== Ahsa2 Activator of HSP90 ATPase homolog 2 in Rattus norvegicus ==

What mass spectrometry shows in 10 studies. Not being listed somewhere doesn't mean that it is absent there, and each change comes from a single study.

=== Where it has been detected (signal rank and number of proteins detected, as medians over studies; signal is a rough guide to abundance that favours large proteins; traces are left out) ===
* INS-1E cells  #880 of 6300 (2 studies, 480 to 1300)
* INS-1 cells  #2300 of 5000 (1 study)
* heart primordium  #3000 of 7200 (1 study)
* primitive heart tube  #3100 of 7100 (1 study)
* heart  #4100 of 6500 (2 studies, 3600 to 4600)
* cultured neuronal cells  #4300 of 6300 (1 study)
* spinal cord  #4600 of 7100 (1 study)
* kidney  #4800 of 7600 (2 studies, 4500 to 5100)

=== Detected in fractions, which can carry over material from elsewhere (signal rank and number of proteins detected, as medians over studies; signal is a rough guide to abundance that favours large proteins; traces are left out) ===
* INS-1E cells, cytoplasm  #290 of 6800 (1 study)
* INS-1E cells, nucleus  #2700 of 9300 (1 study)

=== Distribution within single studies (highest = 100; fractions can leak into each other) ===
* fractions of INS-1E cells: cytoplasm 100, whole 42, nucleus 5, membranes 3

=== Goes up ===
* 1 day of differentiation vs undifferentiated myoblasts — membrane-enriched fraction of rat L6 myoblast cell line differentiated into myotubes — 1.4× (n=3)
* 3 days of differentiation vs undifferentiated myoblasts — membrane-enriched fraction of rat L6 myoblast cell line differentiated into myotubes — 1.4× (n=3)
* 7-day myotubes vs undifferentiated myoblasts — membrane-enriched fraction of rat L6 myoblast cell line differentiated into myotubes — 1.8× (n=3)

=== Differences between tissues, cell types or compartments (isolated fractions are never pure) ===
* cytoplasm vs total lysate — Rattus norvegicus INS-1E cells — 1.7× higher (n=3)
* membrane fraction vs total lysate — Rattus norvegicus INS-1E cells — 17× lower (n=3)
* nucleus vs total lysate — Rattus norvegicus INS-1E cells — 8.8× lower (n=3)